Uridine monophosphate

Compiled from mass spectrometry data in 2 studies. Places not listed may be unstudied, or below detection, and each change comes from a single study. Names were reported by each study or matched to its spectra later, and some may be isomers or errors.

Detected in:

  cultured cells (Acinetobacter johnsonii)	1 study
  cultured cells (Acinetobacter radioresistens)	1 study
  cultured cells (Salmonella enterica)	1 study

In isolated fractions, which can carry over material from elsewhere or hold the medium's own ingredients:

  cultured cells, culture medium (Acinetobacter johnsonii)	1 study
  cultured cells, culture medium (Acinetobacter radioresistens)	1 study